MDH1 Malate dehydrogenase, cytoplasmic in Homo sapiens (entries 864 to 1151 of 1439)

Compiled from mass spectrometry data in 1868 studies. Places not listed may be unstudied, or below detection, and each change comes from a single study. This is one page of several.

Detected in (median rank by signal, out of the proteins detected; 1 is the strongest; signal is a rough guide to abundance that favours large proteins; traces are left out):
- naive pluripotent stem cells: rank 700 of 4300 (1 study)
- Burkitt lymphoma tumor: rank 740 of 4900 (1 study)
- epithelium overlying fibroblastic foci: rank 530 of 2500 (1 study)
- peritoneum: rank 190 of 320 (1 study)
- fibroblasts (Homo sapiens with Murine respirovirus): rank 920 of 7300 (1 study)
- nucleus pulposus: rank 310 of 830 (1 study)
- gastric tumor tissue immune cells: rank 440 of 1600 (1 study)
- small intestine epithelium: rank 320 of 890 (1 study)
- acute myeloid leukemia cells: rank 710 of 4300 (1 study)
- myospheres: rank 540 of 2500 (1 study)
- SW1710 cells: rank 550 of 2500 (1 study)
- bile duct: rank 570 of 2800 (2 studies, 420 to 730)
- NP/inner annulus fibrosus: rank 340 of 990 (1 study)
- esophageal epithelium: rank 550 of 2500 (1 study)
- outer foreskin: rank 270 of 600 (1 study)
- OV231 cells: rank 960 of 7200 (1 study)
- 1BR3-hTERT cells: rank 970 of 7400 (1 study)
- EBC-1 cells: rank 800 of 5000 (2 studies, 580 to 1000)
- vertebral bone: rank 220 of 360 (1 study)
- saliva (microbial community with Homo sapiens): rank 380 of 1100 (1 study)
- vitreous humor: rank 280 of 600 (2 studies, 280 to 290)
- D283 Med cells: rank 1100 of 9600 (1 study)
- iPSC-derived skeletal muscle cells: rank 400 of 1200 (1 study)
- NCI-H929 cells: rank 1100 of 8500 (1 study)
- CuFi-5 cells: rank 740 of 3700 (1 study)
- CHP-212 cells: rank 560 of 1900 (1 study)
- lung adenocarcinoma: rank 890 of 4800 (2 studies, 510 to 1300)
- HEK293T cells (Homo sapiens with Human immunodeficiency virus 2): rank 360 of 820 (1 study)
- bone marrow stromal stem cells: rank 780 of 3700 (1 study)
- MDA-MB-435 cells: rank 580 of 2000 (1 study)
- urothelial tumoroids: rank 800 of 3800 (1 study)
- H1975 cells: rank 720 of 3000 (1 study)
- inner limiting membrane: rank 340 of 670 (1 study)
- KYSE-270 cells: rank 1200 of 8300 (1 study)
- cortex-derived Silk-Ovarioids: rank 320 of 580 (1 study)
- blood plasma: rank 420 of 960 (4 studies, 340 to 510)
- RC-K8 cells: rank 1200 of 7800 (1 study)
- TIG-3 cells: rank 1100 of 6700 (1 study)
- endothelial cells: rank 890 of 4300 (1 study)
- umbilical artery: rank 310 of 500 (1 study)
- medulla-derived Silk-Ovarioids: rank 330 of 580 (1 study)
- LM2 cells: rank 1200 of 7400 (1 study)
- inner foreskin: rank 330 of 580 (1 study)
- pelvis bone marrow: rank 1000 of 5500 (1 study)
- internal thoracic artery endothelial cells: rank 760 of 3000 (1 study)
- breast cell lines: rank 680 of 2300 (1 study)
- decidua: rank 620 of 1900 (1 study)
- embryo: rank 490 of 1200 (1 study)
- lung microvascular endothelial cells: rank 970 of 4600 (1 study)
- NCM460 cells: rank 530 of 1300 (1 study)
- HSC-6 cells: rank 820 of 3200 (1 study)
- bronchoalveolar lavage fluid (Homo sapiens with Severe acute respiratory syndrome coronavirus 2): rank 390 of 720 (1 study)
- urothelial tumor cells: rank 890 of 3700 (1 study)
- aqueous humor: rank 400 of 740 (6 studies, 320 to 480)
- BPH1 cells: rank 590 of 1600 (1 study)
- skull bone marrow: rank 1000 of 4300 (1 study)
- HEK293T cells (Homo sapiens with Human immunodeficiency virus 1): rank 430 of 800 (1 study)
- blood serum: rank 460 of 920 (2 studies, 330 to 590)
- 1411H cells: rank 710 of 2100 (1 study)
- SU.86.86 cells: rank 1400 of 7900 (1 study)
- coronary artery: rank 480 of 880 (1 study)
- SF188 cells: rank 840 of 2800 (1 study)
- HFE145 cells: rank 790 of 2400 (1 study)
- gastric tumor stroma: rank 660 of 1500 (1 study)
- chorionic villi: rank 570 of 1100 (2 studies, 360 to 770)
- gastric tumor tissue: rank 660 of 1500 (1 study)
- H1688 cells: rank 810 of 2200 (1 study)
- OSU-CLL cells: rank 510 of 840 (1 study)
- alveoli: rank 700 of 1400 (1 study)
- JJN-3 cells: rank 1700 of 8400 (1 study)
- VM-Cub-1 cells: rank 960 of 2400 (1 study)
- N/TERT-1 keratinocytes: rank 1700 of 6900 (1 study)
- NUGC-4 cells: rank 1100 of 2300 (1 study)
- fibroblasts (Homo sapiens with Human betaherpesvirus 5): rank 1900 of 6900 (1 study)
- intracellular in epithelial cells (Pseudomonas aeruginosa with Homo sapiens): rank 1600 of 4200 (1 study)
- HFF cells infected with parasites (Toxoplasma gondii with Homo sapiens): rank 1500 of 4000 (1 study)
- SCC-25 cells: rank 1400 of 3300 (1 study)
- SCaBER cells: rank 1900 of 5400 (1 study)
- dental plaque (microbial community with Homo sapiens): rank 1300 of 2500 (1 study)
- HBLAK cells: rank 1300 of 2400 (1 study)
- vertebra bone marrow: rank 2100 of 5400 (1 study)
- municipal wastewater influent (microbial community with Homo sapiens): rank 3600 of 9000 (1 study)

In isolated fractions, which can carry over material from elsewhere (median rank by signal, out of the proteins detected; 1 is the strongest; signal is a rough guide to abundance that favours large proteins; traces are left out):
- retina, lysis buffer extract: rank 32 of 4400 (1 study)
- HEK293F cells, cytoplasm: rank 42 of 5700 (1 study)
- white matter, extracellular vesicles: rank 35 of 3500 (1 study)
- THP-1 cells, culture medium: rank 31 of 2000 (1 study)
- MCF-7 cells, culture medium: rank 17 of 580 (1 study)
- KM12L4a cells, culture medium: rank 39 of 2700 (1 study)
- brain, extracellular vesicles: rank 38 of 2400 (2 studies, 13 to 62)
- frontal cortex, aggregate-depleted supernatant: rank 31 of 1500 (1 study)
- N/TERT keratinocytes, culture medium: rank 22 of 740 (1 study)
- HD-MB03 cells, nucleus: rank 41 of 2200 (1 study)
- Brodmann area 39 cortex, sarkosyl-insoluble fraction: rank 32 of 1200 (1 study)
- prefrontal cortex, large extracellular vesicles: rank 30 of 1100 (1 study)
- U937 cells, culture medium: rank 43 of 2100 (1 study)
- spinal microtissues, culture medium: rank 28 of 830 (1 study)
- hippocampus, lysis buffer extract: rank 73 of 4300 (1 study)
- retina, RIPA buffer extract: rank 81 of 4600 (1 study)
- frontal cortex, high-speed pellet: rank 41 of 1100 (1 study)
- lung cancer cell lines, culture medium: rank 82 of 4100 (1 study)
- breast cancer cell lines, culture medium: rank 49 of 1500 (1 study)
- 3D bone model, culture medium: rank 63 of 2300 (1 study)
- substantia nigra, neuromelanin granules: rank 56 of 1800 (1 study)
- Man-13 embryonic stem cells, culture medium: rank 64 of 2300 (1 study)
- pancreatic ductal adenocarcinoma cells, secretome: rank 76 of 3100 (1 study)
- cerebral cortex, synaptoneurosomes: rank 100 of 5400 (1 study)
- MIA PaCa-2 cells, soluble fraction: rank 63 of 2000 (1 study)
- LoVo cells, culture medium: rank 69 of 2100 (1 study)
- K562 cells, NP-40-soluble fraction: rank 110 of 5400 (1 study)
- SW480 cells, culture medium: rank 98 of 3700 (2 studies, 75 to 120)
- MDA-MB-231 cells, cytosol: rank 110 of 4200 (1 study)
- Jurkat cells, extracellular vesicles: rank 120 of 4600 (1 study)
- activated naive B cells, cytoplasm: rank 41 of 560 (1 study)
- seminal plasma, extracellular vesicles: rank 83 of 2200 (1 study)
- LS1034 cells, culture medium: rank 140 of 5700 (1 study)
- foreskin fibroblasts, cytoplasm: rank 140 of 5900 (1 study)
- neuroblastoma tumoroids, culture medium: rank 64 of 1200 (1 study)
- monocyte-derived macrophages, culture medium: rank 56 of 930 (1 study)
- induced pluripotent stem cells, culture medium: rank 75 of 1600 (1 study)
- 1411H cells, culture medium: rank 60 of 990 (1 study)
- brain, sarkosyl-insoluble fraction: rank 96 of 2500 (1 study)
- HaCaT cells, culture medium: rank 67 of 1100 (3 studies, 65 to 130)
- IMR-90 cells, soluble fraction: rank 170 of 7100 (1 study)
- HepG2 cells, culture medium: rank 69 of 1100 (1 study)
- mesenchymal stromal cells, extracellular vesicles: rank 97 of 2200 (1 study)
- HEK293F cells, cytosol: rank 110 of 2900 (1 study)
- cingulate gyrus, sarkosyl-insoluble fraction: rank 71 of 1100 (1 study)
- HEK293 cells, soluble fraction: rank 140 of 4300 (1 study)
- HCT116 cells, culture medium: rank 110 of 2400 (2 studies, 90 to 120)
- brain microvascular endothelial cells, culture medium: rank 93 of 1700 (1 study)
- HepaRG cells, culture medium: rank 58 of 640 (1 study)
- HPDE cells, culture medium: rank 100 of 2000 (1 study)
- A549 cells, culture medium: rank 120 of 2900 (2 studies, 67 to 180)
- Caco-2 cells, culture medium: rank 110 of 2100 (2 studies, 100 to 110)
- BEAS-2B cells, cytoplasm: rank 140 of 3800 (1 study)
- RKO cells, culture medium: rank 110 of 2200 (1 study)
- MDS-L cells, nucleus: rank 120 of 2400 (1 study)
- frontal cortex, sarkosyl-insoluble fraction: rank 110 of 2100 (1 study)
- HUVEC, culture medium: rank 130 of 3100 (1 study)
- A431 cells, culture medium: rank 81 of 1100 (1 study)
- glioblastoma cells, culture medium: rank 120 of 2300 (2 studies, 23 to 210)
- NCI-H2081 cells, culture medium: rank 95 of 1400 (1 study)
- iPSC-derived motor neurons, synaptosomes: rank 150 of 3300 (1 study)
- fetal cortex cerebroids, cellular CHAPS-soluble fraction: rank 130 of 2700 (1 study)
- amniotic epithelial cells, culture medium: rank 76 of 890 (1 study)
- myotubes, culture medium: rank 130 of 2500 (1 study)
- circulating angiogenic cells, culture medium: rank 85 of 1100 (1 study)
- HBEC3-KT cells, culture medium: rank 55 of 460 (1 study)
- colorectal cancer cell lines, culture medium: rank 170 of 4100 (1 study)
- brain white matter, myelin: rank 180 of 4600 (1 study)
- aorta, heparin cation exchange peak: rank 120 of 1900 (1 study)
- HCC4018 cells, culture medium: rank 110 of 1500 (1 study)
- HT-29 cells, culture medium: rank 130 of 2200 (1 study)
- brain, total lysate: rank 93 of 1100 (1 study)
- blood, depleted of abundant proteins: rank 76 of 710 (1 study)
- HEK293 cells, culture medium: rank 120 of 1900 (2 studies, 58 to 190)
- adipocytes, culture medium: rank 110 of 1600 (1 study)
- substantia nigra pars compacta, neuromelanin granules: rank 99 of 1200 (1 study)
- placenta, culture medium: rank 65 of 490 (1 study)
- bronchoalveolar lavage fluid, depleted of abundant proteins: rank 100 of 1200 (2 studies, 49 to 160)
- spinal cord, insoluble fraction: rank 79 of 690 (1 study)
- PLB-985 cells, extracellular vesicles: rank 120 of 1500 (1 study)
- liver, mitochondria: rank 69 of 520 (1 study)
- lung, soluble fraction: rank 140 of 2300 (1 study)
- C-33 A cells, cytoplasm: rank 150 of 2300 (1 study)
- tumoroids, culture medium: rank 86 of 760 (1 study)
- nasal epithelial cells, mucus: rank 200 of 4000 (1 study)
- THP-1 macrophages, culture medium: rank 110 of 1200 (3 studies, 41 to 180)
- A549 cells, late endosomes (Homo sapiens with Influenza A virus): rank 280 of 7200 (1 study)
- JEG-3 cells, extracellular vesicles (Homo sapiens with Zika virus): rank 130 of 1600 (1 study)
- vascular smooth muscle cells, extracellular vesicles: rank 200 of 3900 (1 study)
- angular gyrus, Sarkosyl-soluble fraction: rank 210 of 4000 (1 study)
- PLB-985 cells, extracellular vesicles (Homo sapiens with Aspergillus fumigatus): rank 130 of 1500 (1 study)
- H3255 cells, culture medium: rank 100 of 840 (1 study)
- pancreatic cancer cells, culture medium: rank 130 of 1300 (1 study)
- bronchial epithelial cells, mucus: rank 220 of 4000 (1 study)
- Huh7 cells, culture medium: rank 130 of 1400 (1 study)
- A549 cells, cytosol: rank 54 of 240 (1 study)
- hippocampus, RIPA buffer extract: rank 230 of 4200 (1 study)
- C91/PL cells, virions (Homo sapiens with Human T-lymphotropic virus 1): rank 160 of 2100 (1 study)
- MIA PaCa-2 cells, culture medium: rank 180 of 2600 (2 studies, 140 to 210)
- pancreatic cells, culture medium: rank 68 of 370 (1 study)
- amniotic mesenchymal stem cells, culture medium: rank 110 of 970 (1 study)
- 786-O cells, extracellular vesicles: rank 95 of 690 (1 study)
- angular gyrus, sarkosyl-insoluble fraction: rank 310 of 7500 (1 study)
- keratinocytes, culture medium: rank 140 of 1400 (2 studies, 120 to 150)
- pancreatic cancer cell lines, culture medium: rank 200 of 2900 (2 studies, 190 to 210)
- neutrophils, cytosol: rank 120 of 980 (2 studies, 100 to 130)
- HEK293 cells, cytosol: rank 170 of 2200 (2 studies, 100 to 250)
- liver, S9 fraction: rank 110 of 850 (1 study)
- COLO 205 cells, culture medium: rank 180 of 2200 (1 study)
- cancer-associated fibroblasts, culture medium: rank 240 of 4100 (1 study)
- appendix, lysosome-enriched fraction: rank 180 of 2100 (1 study)
- HS-5 cells, culture medium: rank 160 of 1900 (1 study)
- kidney machine perfusate, depleted of abundant proteins: rank 93 of 600 (1 study)
- A549 cells, cytosol (Homo sapiens with Influenza A virus): rank 59 of 240 (1 study)
- substantia nigra, synaptosomes: rank 120 of 1100 (1 study)
- HCT116 cells, extracellular vesicles: rank 160 of 1800 (1 study)
- WI-26 fibroblasts, culture medium: rank 180 of 2000 (1 study)
- fibroblasts, cytosol: rank 310 of 6100 (1 study)
- umbilical vein endothelial cells, mitochondria (Homo sapiens with Acinetobacter baumannii): rank 200 of 2600 (1 study)
- cancer-associated myofibroblasts, culture medium: rank 130 of 1000 (1 study)
- fibroblasts, cytosol (Homo sapiens with Murine respirovirus): rank 310 of 5900 (1 study)
- spinal cord, synaptoneurosomes: rank 300 of 5500 (1 study)
- MDA-MB-468 cells, culture medium: rank 200 of 2400 (1 study)
- A549 cells, early endosomes (Homo sapiens with Influenza A virus): rank 350 of 7400 (1 study)
- MOLM-14 cells, extracellular vesicles: rank 220 of 2800 (1 study)
- iPSC-derived astrocytes, extracellular vesicles: rank 250 of 3600 (1 study)
- PANC-1 cells, culture medium: rank 200 of 2200 (2 studies, 100 to 290)
- brain, extracellular matrix: rank 150 of 1200 (1 study)
- caudate nucleus, extracellular vesicles: rank 120 of 840 (1 study)
- engineered vascular tissue, soluble extract: rank 380 of 8100 (1 study)
- prefrontal cortex, extracellular vesicles: rank 120 of 820 (1 study)
- H1650 cells, culture medium: rank 120 of 730 (1 study)
- OE21 cells, culture medium: rank 150 of 1200 (1 study)
- MEG-01 cells, secretome: rank 210 of 2300 (1 study)
- HCC4006 cells, culture medium: rank 130 of 850 (1 study)
- gastric mucus, mucus: rank 140 of 970 (1 study)
- PC-3 cells, extracellular vesicles: rank 210 of 2300 (2 studies, 160 to 260)
- DiFi cells, supermeres: rank 150 of 1100 (2 studies, 75 to 220)
- liver, RIPA-soluble fraction: rank 210 of 2200 (1 study)
- neutrophils, neutrophil extracellular traps: rank 110 of 640 (1 study)
- cerebrospinal fluid, bead-enriched fraction: rank 130 of 880 (1 study)
- LN-308 cells, culture medium: rank 150 of 1100 (1 study)
- endometrial stromal cells, culture medium: rank 110 of 620 (1 study)
- iPSC-derived astrocytes, extracellular vesicles (Homo sapiens with JC polyomavirus): rank 270 of 3600 (1 study)
- cerebral cortex, sarkosyl-insoluble fraction: rank 200 of 1800 (1 study)
- pancreatic stellate cells, culture medium: rank 210 of 2100 (1 study)
- prostate cancer cells, culture medium: rank 280 of 3600 (2 studies, 210 to 350)
- colorectal cancer organoids, culture medium: rank 290 of 3700 (1 study)
- prefrontal cortex, small extracellular vesicles: rank 110 of 510 (1 study)
- MDA-MB-231 cells, culture medium: rank 250 of 2700 (3 studies, 81 to 320)
- NBL-S cells, plasma membrane: rank 330 of 4800 (1 study)
- SW480 cells, extracellular vesicles: rank 190 of 1600 (2 studies, 190 to 200)
- HCC4011 cells, culture medium: rank 140 of 850 (1 study)
- iPSC-derived astrocytes, culture medium: rank 270 of 3100 (1 study)
- BLaER1 cells, chromatin: rank 340 of 4800 (1 study)
- MCF10A cells, extracellular vesicles: rank 200 of 1500 (2 studies, 170 to 220)
- hTERT-RPE1 cells, culture medium: rank 120 of 540 (1 study)
- primary hepatocytes, culture medium: rank 150 of 870 (1 study)
- OMM2.5 cells, extracellular vesicles: rank 200 of 1600 (1 study)
- NB-EBC1 cells, plasma membrane: rank 360 of 5000 (1 study)
- HEK293 cells, mitochondria: rank 420 of 6900 (3 studies, 380 to 1200)
- fibroblasts, culture medium: rank 100 of 400 (1 study)
- kidney organoids, cellular fraction: rank 330 of 4100 (1 study)
- pancreatic cancer stem cells, culture medium: rank 190 of 1400 (1 study)
- JEG-3 cells, extracellular vesicles: rank 210 of 1600 (1 study)
- dental pulp stem cells, culture medium: rank 250 of 2300 (1 study)
- HEK293T cells, culture medium: rank 210 of 1600 (1 study)
- SiHa cells, cytoplasm: rank 250 of 2200 (1 study)
- urine, extracellular vesicles: rank 210 of 1500 (9 studies, middle half 180 to 220)
- skin, cellular extract: rank 220 of 1500 (1 study)
- glomerulus, cellular fraction: rank 270 of 2300 (1 study)
- bone marrow mesenchymal stromal cells, culture medium: rank 250 of 1900 (1 study)
- LAPC-4 cells, extracellular vesicles: rank 430 of 5600 (1 study)
- CD14+ monocytes, cell surface: rank 130 of 500 (1 study)
- RPE-1 cells, culture medium: rank 120 of 410 (1 study)
- platelets, secretome: rank 250 of 1900 (1 study)
- MDA-MB-231 cells, extracellular vesicles: rank 250 of 1800 (6 studies, 150 to 380)
- KG-1a cells, SMA-resistant membranes: rank 310 of 2700 (1 study)
- HNSCC cell lines, culture medium: rank 330 of 3000 (1 study)
- articular cartilage explants, culture medium: rank 130 of 460 (1 study)
- U2OS cells, mitochondria-enriched membranes: rank 380 of 3900 (1 study)
- HL-60 cells, nucleus: rank 270 of 1900 (1 study)
- HEK293T cells, extracellular vesicles: rank 320 of 2500 (3 studies, 290 to 630)
- aorta, whole extract: rank 220 of 1200 (1 study)
- Huh7 cells, cytoplasm: rank 490 of 5700 (1 study)
- Caco-2 cells, extracellular vesicles: rank 260 of 1700 (1 study)
- kidney organoids, extracellular matrix: rank 390 of 3500 (1 study)
- hippocampus, extracellular vesicles: rank 190 of 870 (1 study)
- AsPC-1 cells, culture medium: rank 240 of 1300 (1 study)
- HT-29 cells, extracellular vesicles: rank 320 of 2300 (1 study)
- trophectoderm stem cells, extracellular vesicles: rank 320 of 2300 (1 study)
- H522 cells, culture medium: rank 240 of 1300 (1 study)
- adipose-derived mesenchymal stromal cells, culture medium: rank 200 of 880 (3 studies, 190 to 260)
- stem cells from human exfoliated deciduous teeth, culture medium: rank 310 of 2100 (1 study)
- BxPC-3 cells, culture medium: rank 340 of 2600 (1 study)
- H1975 cells, culture medium: rank 210 of 920 (2 studies, 100 to 310)
- apoptotic bodies, extracellular vesicles: rank 330 of 2200 (1 study)
- middle frontal gyrus, membranes: rank 290 of 1700 (1 study)
- ARPE-19 cells, extracellular vesicles: rank 290 of 1700 (1 study)
- HEK293T cells, FUS droplets: rank 350 of 2400 (1 study)
- breast cancer bone metastatic cells, Dact1 condensates: rank 230 of 1100 (1 study)
- glioma cells, extracellular vesicles: rank 220 of 980 (1 study)
- amniotic fluid, extracellular vesicles: rank 420 of 3400 (3 studies, 320 to 620)
- NB-19 cells, culture medium: rank 200 of 750 (1 study)
- LoVo cells, extracellular vesicles: rank 320 of 2000 (1 study)
- wound fluid, peptide fraction (<30 kDa filtrate): rank 210 of 840 (1 study)